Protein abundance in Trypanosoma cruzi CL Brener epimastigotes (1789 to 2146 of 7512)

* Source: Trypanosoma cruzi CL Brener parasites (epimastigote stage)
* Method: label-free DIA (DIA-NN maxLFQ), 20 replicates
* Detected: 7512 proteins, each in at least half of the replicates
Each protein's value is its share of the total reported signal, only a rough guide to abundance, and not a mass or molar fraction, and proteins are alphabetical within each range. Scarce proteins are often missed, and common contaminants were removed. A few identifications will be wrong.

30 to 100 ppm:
Gene name,Protein name
Tc00.1047053418221.30,Uncharacterized protein
Tc00.1047053430605.20,Mitochondrial import inner membrane translocase subunit TIM50
Tc00.1047053441401.10,Probable imidazolonepropionase
Tc00.1047053448567.9,"Dynein heavy chain, putative"
Tc00.1047053458759.14,Miltefosine transporter beta subunit
Tc00.1047053472777.20,ER membrane protein complex subunit 7 beta-sandwich domain-containing protein
Tc00.1047053494675.10,"Fatty acyl CoA synthetase 2, putative"
Tc00.1047053503395.50,40S ribosomal protein S12
Tc00.1047053503463.10,"Protein kinase C substrate protein, heavy chain, putative"
Tc00.1047053503493.10,UTP-monosaccharide-1-phosphate uridylyltransferase
Tc00.1047053503527.10,CorA-like Mg2+ transporter protein
Tc00.1047053503527.20,Uncharacterized protein
Tc00.1047053503575.60,"Protein kinase, putative"
Tc00.1047053503655.20,"Dispersed gene family protein 1 (DGF-1), putative"
Tc00.1047053503687.40,peptidylprolyl isomerase
Tc00.1047053503781.90,"Universal minicircle sequence binding protein (UMSBP), putative"
Tc00.1047053503789.70,Uncharacterized protein
Tc00.1047053503805.10,RNA uridylyltransferase
Tc00.1047053503809.110,"Phosphatidic acid phosphatase protein, putative"
Tc00.1047053503855.40,"Calpain-like cysteine peptidase, putative"
Tc00.1047053503869.50,"Exosome-associated protein 1, putative"
Tc00.1047053503891.54,Nucleolar protein 10
Tc00.1047053503899.40,ISWI complex protein
Tc00.1047053503899.80,Uncharacterized protein
Tc00.1047053503911.20,RNA helicase
Tc00.1047053503911.30,ARMET C-terminal domain-containing protein
Tc00.1047053503929.20,"Ribosomal protein L13, putative"
Tc00.1047053503959.60,START domain-containing protein
Tc00.1047053503975.100,Present in the outer mitochondrial membrane proteome 22
Tc00.1047053503987.20,"Calpain-like cysteine peptidase, putative"
Tc00.1047053503999.10,Squalene monooxygenase
Tc00.1047053503999.20,Kinesin-like protein
Tc00.1047053503999.40,Centromere protein J C-terminal domain-containing protein
Tc00.1047053504013.90,Signal recognition particle subunit SRP68
Tc00.1047053504033.180,Tetratricopeptide repeat protein 21B
Tc00.1047053504035.70,"Cyclophilin, putative"
Tc00.1047053504045.80,DNA/pantothenate metabolism flavoprotein C-terminal domain-containing protein
Tc00.1047053504047.50,Uncharacterized protein
Tc00.1047053504057.110,"Ribosomal RNA processing protein 6, putative"
Tc00.1047053504057.140,"ADP/ATP mitochondrial carrier protein, putative"
Tc00.1047053504071.100,N-acetyltransferase B complex (NatB) non catalytic subunit
Tc00.1047053504085.20,Ribosomal RNA-processing protein 43
Tc00.1047053504105.130,"Calcium channel protein, putative"
Tc00.1047053504109.150,"Elongation factor, putative"
Tc00.1047053504137.70,Ubiquitin-like domain-containing protein
Tc00.1047053504149.70,Uncharacterized protein
Tc00.1047053504153.100,C-CAP/cofactor C-like domain-containing protein
Tc00.1047053504153.190,Mitochondrial SSU ribosomal protein
Tc00.1047053504153.200,Radial spoke head protein 9 homolog
Tc00.1047053504167.40,"Ubiquitin fusion degradation protein, putative"
Tc00.1047053504243.40,Ubiquitin-like domain-containing protein
Tc00.1047053504269.20,"GPR1/FUN34/yaaH family, putative"
Tc00.1047053504427.260,Kinesin-like protein
Tc00.1047053504431.90,"U2 small nuclear ribonucleoprotein B, putative"
Tc00.1047053504741.160,"Ribosomal protein L11, putative"
Tc00.1047053504883.50,Threonyl/alanyl tRNA synthetase SAD domain-containing protein
Tc00.1047053505183.80,Signal recognition particle 54 kDa protein
Tc00.1047053505555.30,Uncharacterized protein
Tc00.1047053505789.10,Uncharacterized protein
Tc00.1047053505939.80,Uncharacterized protein
Tc00.1047053505965.50,"Phosphonopyruvate decarboxylase, putative"
Tc00.1047053505999.170,Uncharacterized protein
Tc00.1047053506041.60,Uncharacterized protein
Tc00.1047053506189.10,"Nucleolar protein, putative"
Tc00.1047053506195.300,"Deoxyhypusine synthase, putative"
Tc00.1047053506201.110,CCAAT-binding factor domain-containing protein
Tc00.1047053506201.80,Serine/threonine-protein phosphatase
Tc00.1047053506205.20,PH domain-containing protein
Tc00.1047053506211.114,Kinesin-like protein
Tc00.1047053506211.20,EF-hand domain-containing protein
Tc00.1047053506211.30,Intraflagellar transport protein 80
Tc00.1047053506219.30,"Exosome component CSL4, putative"
Tc00.1047053506223.40,PSP1 C-terminal domain-containing protein
Tc00.1047053506247.200,"Beta-adaptin, putative"
Tc00.1047053506257.5,"Aminopeptidase, putative"
Tc00.1047053506265.100,RNA helicase
Tc00.1047053506287.200,"DNA ligase, putative"
Tc00.1047053506295.50,Trypanosoma Tc-38 (p38) protein domain-containing protein
Tc00.1047053506327.30,SCD domain-containing protein
Tc00.1047053506341.20,Uncharacterized protein
Tc00.1047053506359.60,UTP--glucose-1-phosphate uridylyltransferase
Tc00.1047053506363.70,"Aminoacylase, putative"
Tc00.1047053506413.70,Ribosome production factor 2 homolog
Tc00.1047053506471.30,"Trans-sialidase, putative"
Tc00.1047053506479.130,CTP synthase (glutamine hydrolyzing)
Tc00.1047053506485.100,Uncharacterized protein
Tc00.1047053506503.120,RNA helicase
Tc00.1047053506517.149,ACB domain-containing protein
Tc00.1047053506557.20,Endonuclease/exonuclease/phosphatase domain-containing protein
Tc00.1047053506559.240,Glycosyl hydrolase
Tc00.1047053506559.420,"Alpha-1,3/1,6-mannosyltransferase ALG2"
Tc00.1047053506559.430,"TPR-repeat protein, putative"
Tc00.1047053506579.30,Inositol-1-monophosphatase
Tc00.1047053506595.100,"60S acidic ribosomal protein P2, putative"
Tc00.1047053506605.170,"Nucleoside hydrolase, putative"
Tc00.1047053506605.59,"Adenosine 5'-monophosphoramidase, putative"
Tc00.1047053506625.200,"Ribosomal RNA processing protein 40, putative"
Tc00.1047053506635.80,hydroxymethylglutaryl-CoA lyase
Tc00.1047053506657.70,RNA uridylyltransferase
Tc00.1047053506679.130,Uncharacterized protein
Tc00.1047053506691.80,Ubiquitin-like domain-containing protein
Tc00.1047053506695.40,Right handed beta helix domain-containing protein
Tc00.1047053506697.80,Uncharacterized protein
Tc00.1047053506709.10,Uncharacterized protein
Tc00.1047053506727.100,3-hydroxyisobutyryl-CoA hydrolase
Tc00.1047053506737.140,"Syntaxin binding protein 1, putative"
Tc00.1047053506739.10,MIF4G domain-containing protein
Tc00.1047053506755.110,Amino acid aldolase
Tc00.1047053506757.10,"Phospholipid:diacylglycerol acyltransferase, putative"
Tc00.1047053506789.210,"Paraflagellar rod protein, putative"
Tc00.1047053506795.50,Poly(A) polymerase
Tc00.1047053506797.110,Uncharacterized protein
Tc00.1047053506811.170,MYND-type domain-containing protein
Tc00.1047053506815.40,RanBP2-type domain-containing protein
Tc00.1047053506825.100,Uncharacterized protein
Tc00.1047053506829.100,"Fatty acyl CoA syntetase 1, putative"
Tc00.1047053506831.60,Uncharacterized protein
Tc00.1047053506855.260,thymidine kinase
Tc00.1047053506857.110,TsaA-like domain-containing protein
Tc00.1047053506859.180,Uncharacterized protein
Tc00.1047053506863.50,"Ribosomal RNA processing protein 45, putative"
Tc00.1047053506865.40,Translation initiation factor eIF2B subunit beta
Tc00.1047053506885.170,Uncharacterized protein
Tc00.1047053506885.30,Uncharacterized protein
Tc00.1047053506885.413,"Glyceraldehyde-3-phosphate dehydrogenase, putative"
Tc00.1047053506887.90,J domain-containing protein
Tc00.1047053506907.30,Uncharacterized protein
Tc00.1047053506925.20,Uncharacterized protein
Tc00.1047053506925.260,non-specific serine/threonine protein kinase
Tc00.1047053506925.280,Ribosomal protein L23
Tc00.1047053506925.330,TATA-binding protein interacting (TIP20) domain-containing protein
Tc00.1047053506925.360,Uncharacterized protein
Tc00.1047053506945.170,Rhodanese domain-containing protein
Tc00.1047053506947.90,"Adenylate kinase, putative"
Tc00.1047053506957.70,Uncharacterized protein
Tc00.1047053506999.120,Mitochondrial import inner membrane translocase subunit TIM50
Tc00.1047053506999.150,"Vesicle-associated membrane protein, putative"
Tc00.1047053506999.50,Methyltransferase type 11 domain-containing protein
Tc00.1047053507003.60,ATP-dependent RNA helicase
Tc00.1047053507009.130,Integral membrane bound transporter domain-containing protein
Tc00.1047053507011.200,"Dihydroxyacetone kinase 1-like, putative"
Tc00.1047053507017.40,"2-hydroxy-3-oxopropionate reductase, putative"
Tc00.1047053507019.30,Ribosome biogenesis regulatory protein
Tc00.1047053507023.210,Ubiquitin-like domain-containing protein
Tc00.1047053507037.60,Uncharacterized protein
Tc00.1047053507057.10,Large ribosomal subunit protein uL15/eL18 domain-containing protein
Tc00.1047053507063.70,"Trans-sialidase, putative"
Tc00.1047053507093.260,"ABC transporter, putative"
Tc00.1047053507159.30,Uncharacterized protein
Tc00.1047053507187.9,"Dispersed gene family protein 1 (DGF-1), putative"
Tc00.1047053507225.10,"Retrotransposon hot spot (RHS) protein, putative"
Tc00.1047053507275.20,Uncharacterized protein
Tc00.1047053507521.130,PH domain-containing protein
Tc00.1047053507601.10,Serine/threonine-protein phosphatase
Tc00.1047053507601.140,ATP-dependent RNA helicase
Tc00.1047053507603.20,"Translation initiation factor eIF-2B alpha subunit, putative"
Tc00.1047053507603.200,"Proteasome regulatory ATPase subunit 3, putative"
Tc00.1047053507603.230,"Hydroxyacylglutathione hydrolase, putative"
Tc00.1047053507615.110,ELMO domain-containing protein
Tc00.1047053507641.210,"T-lymphocyte triggering factor, putative"
Tc00.1047053507663.30,Coiled-coil domain-containing protein
Tc00.1047053507669.84,"ATP-dependent DEAD/H RNA helicase, putative"
Tc00.1047053507681.100,"ATP-binding cassette protein, putative"
Tc00.1047053507681.130,Abnormal spindle-like microcephaly-associated protein ASH domain-containing protein
Tc00.1047053507711.60,Coiled-coil domain-containing protein 40
Tc00.1047053507763.30,ATPase ASNA1 homolog
Tc00.1047053507771.20,Uncharacterized protein
Tc00.1047053507771.90,Nuclear pore complex protein
Tc00.1047053507787.20,Nucleolar complex protein 2
Tc00.1047053507857.60,"Dynein intermediate chain, putative"
Tc00.1047053507963.10,Uncharacterized protein
Tc00.1047053508041.60,"Eukaryotic release factor 3, putative"
Tc00.1047053508095.20,"Methyltransferase, putative"
Tc00.1047053508133.19,Uncharacterized protein
Tc00.1047053508139.130,"Trans-sialidase, putative"
Tc00.1047053508153.164,Template-activating factor I
Tc00.1047053508153.390,Uncharacterized protein
Tc00.1047053508173.100,"Monooxygenase, putative"
Tc00.1047053508177.90,Saccharopine dehydrogenase NADP binding domain-containing protein
Tc00.1047053508181.130,"Peter pan protein, putative"
Tc00.1047053508197.30,Uncharacterized protein
Tc00.1047053508207.100,"60S ribosomal protein L7, putative"
Tc00.1047053508209.130,Cilia- and flagella-associated protein 61 N-terminal domain-containing protein
Tc00.1047053508209.70,Uncharacterized protein
Tc00.1047053508231.180,Rib72 protein-like protein
Tc00.1047053508231.9,"Hexose transporter, putative"
Tc00.1047053508241.130,RNA-editing substrate-binding complex 6 protein domain-containing protein
Tc00.1047053508267.60,Peptidase C51 domain-containing protein
Tc00.1047053508299.70,"Peroxisome targeting signal 1 receptor, putative"
Tc00.1047053508323.30,Protein MAK16 homolog
Tc00.1047053508325.60,"Retrotransposon hot spot (RHS) protein, putative"
Tc00.1047053508351.40,"Cytochrome c oxidase assembly factor, putative"
Tc00.1047053508355.170,Uncharacterized protein
Tc00.1047053508355.350,Leucine-rich repeat protein
Tc00.1047053508397.50,Uncharacterized protein
Tc00.1047053508409.40,Intraflagellar transport protein B2
Tc00.1047053508411.10,"Cofilin/actin depolymerizing factor, putative"
Tc00.1047053508441.70,"Enoyl-CoA hydratase/Enoyl-CoA isomerase/3-hydroxyacyl-CoA dehydrogenase, putative"
Tc00.1047053508461.290,4E-interacting protein
Tc00.1047053508461.30,"Ubiquinone biosynthesis O-methyltransferase, mitochondrial"
Tc00.1047053508479.120,"Pumilio/PUF RNA binding protein 8, putative"
Tc00.1047053508541.200,Uncharacterized protein
Tc00.1047053508601.20,Threonylcarbamoyl-AMP synthase
Tc00.1047053508693.10,"Cleavage and polyadenylation specificity factor, putative"
Tc00.1047053508693.180,"Ankyrin, putative"
Tc00.1047053508707.170,ODAD1 central coiled coil region domain-containing protein
Tc00.1047053508707.80,"RNA-binding protein, putative"
Tc00.1047053508723.24,J domain-containing protein
Tc00.1047053508777.100,"Cyclin 1, putative"
Tc00.1047053508793.14,Dynein regulatory complex subunit 2
Tc00.1047053508797.29,BOP1 N-terminal domain-containing protein
Tc00.1047053508815.179,"Dynein heavy chain, putative"
Tc00.1047053508817.140,NET1-associated nuclear protein 1 (U3 small nucleolar RNA-associated protein 17)
Tc00.1047053508831.120,Glucosamine 6-phosphate N-acetyltransferase
Tc00.1047053508837.170,Uncharacterized protein
Tc00.1047053508837.189,"Endoplasmic reticulum oxidoreductin, putative"
Tc00.1047053508851.100,Peptidyl-prolyl cis-trans isomerase
Tc00.1047053508865.20,"Mitochondrial DNA polymerase I protein C, putative"
Tc00.1047053508881.30,JmjC domain-containing protein
Tc00.1047053508881.50,Uncharacterized protein
Tc00.1047053508897.100,Dynein light chain
Tc00.1047053508897.20,Signal recognition particle subunit SRP72
Tc00.1047053508965.14,"Multidrug resistance protein E, putative"
Tc00.1047053508981.39,"Trifunctional enzyme alpha subunit, mitochondrial-like protein"
Tc00.1047053508995.20,Tubulin/FtsZ family
Tc00.1047053508999.10,"DnaJ chaperone protein, putative"
Tc00.1047053509053.30,DUF4139 domain-containing protein
Tc00.1047053509059.20,RING-type domain-containing protein
Tc00.1047053509059.50,pyridoxal kinase
Tc00.1047053509105.130,"ATP-binding cassette protein, putative"
Tc00.1047053509125.20,"ATP-dependent Clp protease subunit, heat shock protein 78, putative"
Tc00.1047053509151.130,"Deoxyuridine triphosphatase, putative"
Tc00.1047053509153.120,"Medium-chain specific acyl-CoA dehydrogenase, mitochondrial"
Tc00.1047053509167.140,RNA-binding protein 42 (RNA-binding motif protein 42)
Tc00.1047053509169.30,Nudix hydrolase domain-containing protein
Tc00.1047053509171.90,"Splicing factor 3A, putative"
Tc00.1047053509295.80,"Retrotransposon hot spot (RHS) protein, putative"
Tc00.1047053509445.30,"Farnesyl synthetase, putative"
Tc00.1047053509453.70,"Protein transport protein Sec24C, putative"
Tc00.1047053509455.130,EF-hand domain-containing family member C2
Tc00.1047053509509.50,Uncharacterized protein
Tc00.1047053509537.70,Uncharacterized protein
Tc00.1047053509539.50,"Small GTP-binding protein, putative"
Tc00.1047053509569.120,"RNA-binding protein, putative"
Tc00.1047053509577.9,Uncharacterized protein
Tc00.1047053509595.50,"Ribonuclease II-like protein, putative"
Tc00.1047053509601.120,GAF domain-containing protein
Tc00.1047053509611.160,"Proteasome regulatory non-ATPase subunit, putative"
Tc00.1047053509669.50,REH2 DRSM domain-containing protein
Tc00.1047053509671.120,"rRNA processing protein, putative"
Tc00.1047053509671.50,Uncharacterized protein
Tc00.1047053509683.20,Trichohyalin-plectin-homology domain-containing protein
Tc00.1047053509683.70,"Outer arm dynein-like, putative"
Tc00.1047053509693.40,DUF4833 domain-containing protein
Tc00.1047053509721.30,Uncharacterized protein
Tc00.1047053509733.130,Cilia- and flagella-associated protein 36
Tc00.1047053509747.10,Uncharacterized protein
Tc00.1047053509747.110,Bromo domain-containing protein
Tc00.1047053509749.10,"Biotin/lipoate protein ligase, putative"
Tc00.1047053509767.90,Pyridoxal phosphate homeostasis protein
Tc00.1047053509805.30,Uncharacterized protein
Tc00.1047053509831.20,Vesicle-fusing ATPase
Tc00.1047053509831.33,Uncharacterized protein
Tc00.1047053509859.10,BAR domain-containing protein
Tc00.1047053509859.80,Coronin
Tc00.1047053509911.90,"Peptidase, putative"
Tc00.1047053509937.100,Ubiquitin-ribosomal protein eL40 fusion protein
Tc00.1047053509937.210,Transmembrane protein
Tc00.1047053509965.110,Importin subunit alpha
Tc00.1047053509979.230,Trafficking protein particle complex subunit
Tc00.1047053509979.60,"Sec1 family transport protein, putative"
Tc00.1047053509985.20,Uncharacterized protein
Tc00.1047053510045.30,non-specific serine/threonine protein kinase
Tc00.1047053510087.110,MYND-type domain-containing protein
Tc00.1047053510091.30,Uncharacterized protein
Tc00.1047053510101.350,Uncharacterized protein
Tc00.1047053510105.40,"Cullin-like protein, putative"
Tc00.1047053510129.30,"Surface glycoprotein, putative"
Tc00.1047053510131.30,Uncharacterized protein
Tc00.1047053510149.120,"Flagellar radial spoke protein-like, putative"
Tc00.1047053510155.80,"Mitochondrial processing peptide beta subunit, putative"
Tc00.1047053510187.140,Uncharacterized protein
Tc00.1047053510187.240,SAM-dependent MTase RsmB/NOP-type domain-containing protein
Tc00.1047053510187.404,"dolichyl-P-Man:Man5GlcNAc2-PP-dolichol alpha-1,3-mannosyltransferase"
Tc00.1047053510221.30,Large ribosomal subunit protein uL29m
Tc00.1047053510257.30,Ribulose-phosphate 3-epimerase
Tc00.1047053510285.100,MIF4G domain-containing protein
Tc00.1047053510289.20,ER membrane protein complex subunit 3
Tc00.1047053510303.190,"Cell cycle associated protein MOB1, putative"
Tc00.1047053510329.280,Protein farnesyltransferase/geranylgeranyltransferase type-1 subunit alpha
Tc00.1047053510395.20,Uncharacterized protein
Tc00.1047053510409.50,Regulatory subunit of protein kinase a-like protein
Tc00.1047053510421.130,Mitochondrial RNA binding complex 1 subunit
Tc00.1047053510431.150,"ABC transporter, putative"
Tc00.1047053510431.40,CAAX prenyl protease
Tc00.1047053510443.40,Uncharacterized protein
Tc00.1047053510519.149,TRAF3-interacting protein 1
Tc00.1047053510525.40,Uncharacterized protein
Tc00.1047053510593.20,GOLD domain-containing protein
Tc00.1047053510595.20,Smr domain-containing protein
Tc00.1047053510629.420,"Protein phosphatase 1, regulatory subunit, putative"
Tc00.1047053510655.90,Importin 1
Tc00.1047053510683.20,Uncharacterized protein
Tc00.1047053510729.20,BRCT domain-containing protein
Tc00.1047053510737.50,Uncharacterized protein
Tc00.1047053510741.180,Probable eukaryotic initiation factor 4A
Tc00.1047053510749.50,Flagellar Member 5
Tc00.1047053510767.60,UBX domain-containing protein
Tc00.1047053510861.40,Vacuolar import/degradation Vid27 C-terminal domain-containing protein
Tc00.1047053510877.55,"Acyl-CoA binding protein, putative"
Tc00.1047053510879.220,Rhodanese domain-containing protein
Tc00.1047053510885.160,Flagellar attachment zone protein 1 conserved domain-containing protein
Tc00.1047053510895.9,Mannosyl-oligosaccharide glucosidase
Tc00.1047053510955.40,Sperm-associated antigen 6
Tc00.1047053510989.40,Large ribosomal subunit protein bL21m
Tc00.1047053510993.10,V-type proton ATPase subunit G
Tc00.1047053511019.120,Uncharacterized protein
Tc00.1047053511023.10,glutamate-5-semialdehyde dehydrogenase
Tc00.1047053511029.10,phosphopyruvate hydratase
Tc00.1047053511039.20,Uncharacterized protein
Tc00.1047053511045.50,Nucleoside diphosphate kinase
Tc00.1047053511055.20,"Retrotransposon hot spot (RHS) protein, putative"
Tc00.1047053511065.36,PCIF1 WW domain-containing protein
Tc00.1047053511071.130,"Basal body component, putative"
Tc00.1047053511111.10,Eukaryotic translation initiation factor 5B
Tc00.1047053511215.50,Mitochondrial DNA topoisomerase II
Tc00.1047053511217.90,Uncharacterized protein
Tc00.1047053511239.30,VWFA domain-containing protein
Tc00.1047053511267.30,ethanolamine-phosphate cytidylyltransferase
Tc00.1047053511277.420,Uncharacterized protein
Tc00.1047053511339.20,"C-5 sterol desaturase, putative"
Tc00.1047053511367.110,Thioesterase domain-containing protein
Tc00.1047053511367.210,"Ubiquitin-conjugating enzyme variant Kua homologue, putative"
Tc00.1047053511367.90,Guanine nucleotide-binding protein subunit beta-like protein
Tc00.1047053511381.40,DNA-directed RNA polymerase
Tc00.1047053511393.10,"Nonspecific lipid-transfer protein, putative"
Tc00.1047053511459.50,Uncharacterized protein
Tc00.1047053511491.40,TBC1 domain family member 23
Tc00.1047053511511.170,"ADP-ribosylation factor-like protein, putative"
Tc00.1047053511517.110,Uncharacterized protein
Tc00.1047053511517.60,formate--tetrahydrofolate ligase
Tc00.1047053511575.130,"Folate/pteridine transporter, putative"
Tc00.1047053511585.70,"Heat shock protein 70 (HSP70), putative"
Tc00.1047053511589.140,phosphoenolpyruvate mutase
Tc00.1047053511589.40,EF-hand domain-containing protein
Tc00.1047053511621.150,Uncharacterized protein
Tc00.1047053511621.160,Mitochondrial import inner membrane translocase subunit TIM50
Tc00.1047053511647.10,Tetraspanin
Tc00.1047053511693.50,ATP-grasp domain-containing protein
Tc00.1047053511715.100,"Pumilio/PUF RNA binding protein 7, putative"
Tc00.1047053511741.30,"Replication factor C, subunit 2, putative"
Tc00.1047053511807.190,Uncharacterized protein
Tc00.1047053511821.90,Uncharacterized protein
Tc00.1047053511859.30,Uncharacterized protein
Tc00.1047053511867.140,Acyl carrier protein
Tc00.1047053511901.30,GP-PDE domain-containing protein
Tc00.1047053511903.180,Uncharacterized protein
Tc00.1047053511907.270,"Ubiquitin-conjugating enzyme E2, putative"